Proteome of laser-microdissected tumour epithelium from human pancreatic ductal adenocarcinoma (rows 1–243 of 3171)

Cancer cell areas were cut by laser capture microdissection from frozen sections of resected human pancreatic ductal adenocarcinoma and analysed by label-free mass spectrometry. Microdissection separates the malignant ductal epithelium from the surrounding desmoplastic stroma.

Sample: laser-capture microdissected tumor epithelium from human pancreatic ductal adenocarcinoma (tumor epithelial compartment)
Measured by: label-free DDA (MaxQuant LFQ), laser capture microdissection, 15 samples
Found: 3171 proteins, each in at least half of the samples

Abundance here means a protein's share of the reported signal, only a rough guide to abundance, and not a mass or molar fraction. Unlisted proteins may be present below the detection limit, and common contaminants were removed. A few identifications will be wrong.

Albumin (ALB): 47000 ppm; Keratin, type II cytoskeletal 8 (KRT8): 45000 ppm; Keratin, type I cytoskeletal 19 (KRT19): 44000 ppm; Actin, cytoplasmic 1 (ACTB/POTEE): 40000 ppm; Annexin A2 (ANXA2): 28000 ppm; Histone H4 (H4C1): 24000 ppm; Keratin, type II cytoskeletal 7 (KRT7): 14000 ppm; Plectin (PLEC): 14000 ppm; Myosin-9 (MYH9): 13000 ppm; Histone H2B type 1-L (H2BC13/H2BC14/H2BC15/…): 13000 ppm; Histone H2A type 1-J (H2AC14/H2AC12/H2AC7/…): 11000 ppm; Prelamin-A/C (LMNA): 11000 ppm; Hemoglobin subunit beta (HBB): 10000 ppm; Pyruvate kinase PKM (PKM): 9300 ppm; Glyceraldehyde-3-phosphate dehydrogenase (GAPDH/GAPDHS): 8200 ppm; Vimentin (VIM): 7800 ppm; Alpha-actinin-4 (ACTN4): 7800 ppm; Keratin, type I cytoskeletal 18 (KRT18): 7700 ppm; Annexin A4 (ANXA4): 7300 ppm; Filamin-A (FLNA): 6600 ppm; Heat shock protein HSP 90-alpha (HSP90AA1/HSP90AA2P/HSP90AA5P): 6500 ppm; Endoplasmic reticulum chaperone BiP (HSPA5): 6000 ppm; Tubulin alpha-1B chain (TUBA1B/TUBA4B): 5800 ppm; Annexin A5 (ANXA5): 5400 ppm.
Heat shock cognate 71 kDa protein (HSPA8): 5200 ppm; Filamin-B (FLNB): 5100 ppm; Neuroblast differentiation-associated protein AHNAK (AHNAK): 4600 ppm; Putative elongation factor 1-alpha-like 3 (EEF1A1P5/EEF1A1): 4500 ppm; Endoplasmin (HSP90B1): 4500 ppm; Protein disulfide-isomerase (P4HB): 4400 ppm; Serotransferrin (TF): 4300 ppm; Immunoglobulin gamma-1 heavy chain (IGHG1): 4200 ppm; Protein disulfide-isomerase A3 (PDIA3): 3800 ppm; Tubulin beta-4B chain (TUBB4B): 3700 ppm; Phosphoglycerate kinase 1 (PGK1): 3700 ppm; 14-3-3 protein zeta/delta (YWHAZ): 3600 ppm; Spectrin alpha chain, non-erythrocytic 1 (SPTAN1): 3600 ppm; Cofilin-1 (CFL1): 3500 ppm; Clathrin heavy chain 1 (CLTC/CLTCL1): 3400 ppm; Annexin A1 (ANXA1): 3400 ppm; Hemoglobin subunit alpha (HBA1/HBZ): 3300 ppm; Calmodulin (CALM2): 3300 ppm; Fructose-bisphosphate aldolase A (ALDOA): 3300 ppm; Collagen alpha-3(VI) chain (COL6A3): 3300 ppm; Heat shock 70 kDa protein 1B (HSPA1B/HSPA1A): 3300 ppm; Tropomyosin alpha-1 chain (TPM1): 3200 ppm; L-lactate dehydrogenase A chain (LDHA/LDHAL6A/LDHC): 3100 ppm; Myosin light polypeptide 6 (MYL6): 3100 ppm.
ATP synthase F(1) complex subunit alpha, mitochondrial (ATP5F1A): 3100 ppm; Anterior gradient protein 2 homolog (AGR2): 3000 ppm; Non-selective voltage-gated ion channel VDAC1 (VDAC1): 3000 ppm; Ubiquitin-ribosomal protein eS31 fusion protein (RPS27A/UBA52/UBB/…): 3000 ppm; Fibronectin (FN1): 3000 ppm; ATP synthase F(1) complex subunit beta, mitochondrial (ATP5F1B): 2900 ppm; Profilin-1 (PFN1): 2900 ppm; Alpha-enolase (ENO1): 2900 ppm; 14-3-3 protein epsilon (YWHAE): 2800 ppm; Glutathione S-transferase P (GSTP1): 2800 ppm; Triosephosphate isomerase (TPI1): 2700 ppm; Heterogeneous nuclear ribonucleoproteins A2/B1 (HNRNPA2B1): 2700 ppm; Exportin-2 (CSE1L): 2700 ppm; Immunoglobulin kappa light chain (P0DOX7): 2700 ppm; Myosin-14 (MYH14): 2700 ppm; Fibrillin-1 (FBN1): 2600 ppm; Peroxiredoxin-1 (PRDX1): 2600 ppm; Tropomyosin alpha-3 chain (TPM3): 2500 ppm; Calreticulin (CALR): 2500 ppm; Alpha-1-antitrypsin (SERPINA1): 2500 ppm; Peptidyl-prolyl cis-trans isomerase A (PPIA/PPIAL4F/PPIAL4C/…): 2500 ppm; Protein S100-A9 (S100A9): 2400 ppm; Heat shock protein beta-1 (HSPB1): 2400 ppm; Spectrin beta chain, non-erythrocytic 1 (SPTBN1): 2400 ppm.
Protein disulfide-isomerase A4 (PDIA4): 2300 ppm; Ras GTPase-activating-like protein IQGAP1 (IQGAP1): 2300 ppm; Nucleolin (NCL): 2300 ppm; 60 kDa heat shock protein, mitochondrial (HSPD1): 2300 ppm; Gelsolin (GSN/DNAI7): 2200 ppm; Collagen alpha-2(I) chain (COL1A2): 2200 ppm; Galectin-3 (LGALS3): 2200 ppm; Major vault protein (MVP): 2200 ppm; Heterogeneous nuclear ribonucleoprotein K (HNRNPK): 2100 ppm; Elongation factor 2 (EEF2): 2100 ppm; Peptidyl-prolyl cis-trans isomerase B (PPIB): 2100 ppm; Heat shock protein HSP 90-beta (HSP90AB1/HSP90AB3P): 2100 ppm; ADP/ATP translocase 2 (SLC25A5/SLC25A31): 2000 ppm; Omega-amidase NIT2 (NIT2): 1900 ppm; Vinculin (VCL): 1900 ppm; Annexin A3 (ANXA3): 1900 ppm; Periostin (POSTN): 1900 ppm; Complement C3 (C3): 1900 ppm; Protein-glutamine gamma-glutamyltransferase 2 (TGM2): 1800 ppm; Desmoplakin (DSP): 1800 ppm; Actin, aortic smooth muscle (ACTA2): 1700 ppm; Histone H2B type 2-E (H2BC21/H2BC3/H2BC17/…): 1700 ppm; Alpha-actinin-1 (ACTN1): 1600 ppm; Cytoplasmic dynein 1 heavy chain 1 (DYNC1H1): 1600 ppm.
Sodium/potassium-transporting ATPase subunit alpha-1 (ATP1A1/ATP1A3/ATP1A4/…): 1600 ppm; Myosin regulatory light chain 12A (MYL12A/MYL12B): 1500 ppm; Chloride intracellular channel protein 1 (CLIC1): 1500 ppm; Lactotransferrin (LTF): 1500 ppm; Olfactomedin-4 (OLFM4): 1500 ppm; Calnexin (CANX/CLGN): 1500 ppm; Transitional endoplasmic reticulum ATPase (VCP): 1500 ppm; Ribosome-binding protein 1 (RRBP1/NIN): 1500 ppm; X-ray repair cross-complementing protein 6 (XRCC6): 1500 ppm; Protein disulfide-isomerase A6 (PDIA6): 1500 ppm; Large ribosomal subunit protein uL30 (RPL7): 1500 ppm; Transgelin (TAGLN): 1400 ppm; Ubiquitin-like modifier-activating enzyme 1 (UBA1): 1400 ppm; Transketolase (TKT): 1400 ppm; Lumican (LUM): 1400 ppm; Small ribosomal subunit protein uS4 (RPS9): 1400 ppm; Large ribosomal subunit protein P2 (RPLP2/RPLP1): 1400 ppm; Tropomyosin alpha-4 chain (TPM4): 1300 ppm; Neutrophil defensin 3 (DEFA3/DEFA1): 1300 ppm; Small ribosomal subunit protein uS3 (RPS3): 1300 ppm; Moesin (MSN): 1300 ppm; DNA-dependent protein kinase catalytic subunit (PRKDC): 1300 ppm; Malate dehydrogenase, mitochondrial (MDH2): 1300 ppm; Aldehyde dehydrogenase 1A1 (ALDH1A1): 1300 ppm.
Galectin-4 (LGALS4): 1300 ppm; Tubulin beta chain (TUBB/TUBB8B): 1300 ppm; Non-selective voltage-gated ion channel VDAC2 (VDAC2): 1200 ppm; Adenylyl cyclase-associated protein 1 (CAP1): 1200 ppm; Neutral alpha-glucosidase AB (GANAB): 1200 ppm; Cathepsin D (CTSD): 1200 ppm; Stress-70 protein, mitochondrial (HSPA9): 1200 ppm; Transgelin-2 (TAGLN2): 1200 ppm; Small ribosomal subunit protein uS2 (RPSA): 1200 ppm; Coatomer subunit alpha (COPA): 1200 ppm; Glutamate dehydrogenase 1, mitochondrial (GLUD1): 1200 ppm; Collagen alpha-1(I) chain (COL1A1): 1100 ppm; Nucleoside diphosphate kinase B (NME2): 1100 ppm; Apolipoprotein A-I (APOA1): 1100 ppm; Basement membrane-specific heparan sulfate proteoglycan core protein (HSPG2): 1100 ppm; Talin-1 (TLN1): 1100 ppm; Cytoskeleton-associated protein 4 (CKAP4): 1100 ppm; Dolichyl-diphosphooligosaccharide--protein glycosyltransferase subunit 1 (RPN1): 1100 ppm; Glucose-6-phosphate isomerase (GPI): 1000 ppm; Rab GDP dissociation inhibitor beta (GDI2): 1000 ppm; Heterogeneous nuclear ribonucleoprotein U (HNRNPU): 1000 ppm; Cystatin-B (CSTB): 1000 ppm; Collagen alpha-1(VI) chain (COL6A1): 1000 ppm; Ras-related protein Rab-1B (RAB1B/RAB1C): 1000 ppm.
Large ribosomal subunit protein eL8 (RPL7A): 990 ppm; Small ribosomal subunit protein RACK1 (RACK1): 990 ppm; Elongation factor 1-delta (EEF1D): 990 ppm; Heterogeneous nuclear ribonucleoproteins C1/C2 (HNRNPC): 980 ppm; Junction plakoglobin (JUP): 970 ppm; Myoferlin (MYOF): 960 ppm; Fibrinogen gamma chain (FGG): 960 ppm; Eukaryotic initiation factor 4A-I (EIF4A1): 940 ppm; Lamin-B1 (LMNB1): 940 ppm; Glycogen phosphorylase, brain form (PYGB): 930 ppm; Annexin A6 (ANXA6): 920 ppm; Sulfide:quinone oxidoreductase, mitochondrial (SQOR): 920 ppm; Galectin-1 (LGALS1): 920 ppm; Elongation factor 1-gamma (EEF1G): 910 ppm; Elongation factor Tu, mitochondrial (TUFM): 910 ppm; Thioredoxin-dependent peroxide reductase, mitochondrial (PRDX3): 910 ppm; ADP-ribosylation factor 1 (ARF1/ARF3): 900 ppm; Aldehyde dehydrogenase, mitochondrial (ALDH2): 890 ppm; Small ribosomal subunit protein eS8 (RPS8): 890 ppm; Serpin H1 (SERPINH1): 880 ppm; Protein SET (SET): 880 ppm; Protein S100-A8 (S100A8): 880 ppm; Leukocyte elastase inhibitor (SERPINB1): 880 ppm; Collagen alpha-1(XII) chain (COL12A1): 860 ppm.
Collagen alpha-2(VI) chain (COL6A2): 860 ppm; Annexin A11 (ANXA11): 850 ppm; Histone H1.4 (H1-4/H1-1/H1-6): 850 ppm; Prohibitin 1 (PHB1): 840 ppm; Trifunctional enzyme subunit alpha, mitochondrial (HADHA): 840 ppm; ERO1-like protein alpha (ERO1A): 830 ppm; 14-3-3 protein beta/alpha (YWHAB): 820 ppm; Periplakin (PPL): 820 ppm; Large ribosomal subunit protein uL4 (RPL4): 820 ppm; Coatomer subunit beta' (COPB2): 810 ppm; Heterogeneous nuclear ribonucleoprotein H (HNRNPH1): 810 ppm; Immunoglobulin heavy constant alpha 1 (IGHA1): 800 ppm; Caldesmon (CALD1): 800 ppm; ATP-dependent RNA helicase A (DHX9): 780 ppm; Ras-related protein Rab-6A (RAB6A): 760 ppm; Fibrinogen beta chain (FGB): 760 ppm; Small ribosomal subunit protein uS9 (RPS16): 740 ppm; Transaldolase (TALDO1): 730 ppm; Staphylococcal nuclease domain-containing protein 1 (SND1): 730 ppm; Hypoxia up-regulated protein 1 (HYOU1): 730 ppm; Probable ATP-dependent RNA helicase DDX17 (DDX17): 730 ppm; X-ray repair cross-complementing protein 5 (XRCC5): 720 ppm; Dolichyl-diphosphooligosaccharide--protein glycosyltransferase subunit 2 (RPN2): 720 ppm; Catenin alpha-1 (CTNNA1/CTNNA2/CTNNA3): 710 ppm.
Mucin-5AC (MUC5AC): 710 ppm; Phosphoglycerate mutase 1 (PGAM1/PGAM4/PGAM2): 700 ppm; Large ribosomal subunit protein uL10 (RPLP0/RPLP0P6): 690 ppm; Heterogeneous nuclear ribonucleoprotein Q (SYNCRIP): 690 ppm; Trifunctional enzyme subunit beta, mitochondrial (HADHB): 690 ppm; F-actin-capping protein subunit beta (CAPZB): 680 ppm; Interleukin enhancer-binding factor 3 (ILF3): 680 ppm; Spliceosome RNA helicase DDX39B (DDX39B): 680 ppm; Polyadenylate-binding protein 1 (PABPC1/PABPC1L): 670 ppm; Calpain-1 catalytic subunit (CAPN1): 670 ppm; Polypyrimidine tract-binding protein 1 (PTBP1): 670 ppm; Peroxiredoxin-6 (PRDX6): 670 ppm; Peroxiredoxin-5, mitochondrial (PRDX5): 660 ppm; Large ribosomal subunit protein eL18 (RPL18): 660 ppm; Heterogeneous nuclear ribonucleoprotein A3 (HNRNPA3): 660 ppm; Small ribosomal subunit protein eS4, X isoform (RPS4X): 650 ppm; Large ribosomal subunit protein uL11 (RPL12): 650 ppm; CD59 glycoprotein (CD59): 650 ppm; Heterogeneous nuclear ribonucleoprotein D0 (HNRNPD): 650 ppm; Large ribosomal subunit protein eL22 (RPL22): 650 ppm; Macrophage-capping protein (CAPG): 640 ppm; Haptoglobin (HP): 640 ppm; Actin-related protein 2/3 complex subunit 2 (ARPC2): 640 ppm; Aconitate hydratase, mitochondrial (ACO2): 640 ppm.
Very long-chain specific acyl-CoA dehydrogenase, mitochondrial (ACADVL): 640 ppm; Heterogeneous nuclear ribonucleoprotein A1 (HNRNPA1/HNRNPA1L2): 630 ppm; Alpha-2-macroglobulin (A2M): 630 ppm; Ras-related protein Rab-7a (RAB7A): 630 ppm; Catenin delta-1 (CTNND1): 620 ppm; F-actin-capping protein subunit alpha-1 (CAPZA1): 620 ppm; Small ribosomal subunit protein uS13 (RPS18): 620 ppm; Biglycan (BGN): 610 ppm; Adenosylhomocysteinase (AHCY): 610 ppm; Ras-related protein Rab-11B (RAB11B/RAB11A): 610 ppm; Malate dehydrogenase, cytoplasmic (MDH1): 610 ppm; Ezrin (EZR): 610 ppm; 10 kDa heat shock protein, mitochondrial (HSPE1): 610 ppm; Actin-related protein 2/3 complex subunit 1B (ARPC1B): 610 ppm; Programmed cell death 6-interacting protein (PDCD6IP): 600 ppm; Coatomer subunit gamma-1 (COPG1): 600 ppm; Glucosidase 2 subunit beta (PRKCSH): 600 ppm; Actin-related protein 2/3 complex subunit 4 (ARPC4): 590 ppm; Core histone macro-H2A.1 (MACROH2A1): 590 ppm; HLA class I histocompatibility antigen, A alpha chain (HLA-A): 590 ppm; Large ribosomal subunit protein eL27 (RPL27): 590 ppm; Versican core protein (VCAN): 590 ppm; Sarcoplasmic/endoplasmic reticulum calcium ATPase 2 (ATP2A2): 590 ppm; Small ribosomal subunit protein uS15 (RPS13): 580 ppm.
Superoxide dismutase [Mn], mitochondrial (SOD2): 580 ppm; Lamin-B2 (LMNB2): 580 ppm; Actin-related protein 3 (ACTR3/ACTR3B/ACTR3C): 570 ppm.

Keratins 8 and 19, typical of ductal epithelium, rank just below albumin, keratins 7 and 18 are also high, and the mucinous-lineage protein AGR2 is also among the most abundant. Albumin and haemoglobin show that plasma and blood are carried into the captured areas, and vimentin and collagen VI indicate some admixed stroma.